Title: MAPKAPK2 – mitogen-activated protein kinase-activated protein kinase 2 in Equus caballus

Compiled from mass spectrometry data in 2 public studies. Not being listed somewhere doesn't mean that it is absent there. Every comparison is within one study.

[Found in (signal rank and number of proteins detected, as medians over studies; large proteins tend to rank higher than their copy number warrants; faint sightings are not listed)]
* left atrium — rank 1800 of 4500 (1 study)
* left ventricle — rank 1800 of 4500 (1 study)
* right ventricle — rank 1900 of 4600 (1 study)
* right atrium — rank 2000 of 4800 (1 study)
* common digital extensor tendon — rank 2500 of 3800 (1 study)
* superficial digital flexor tendon — rank 3000 of 4600 (1 study)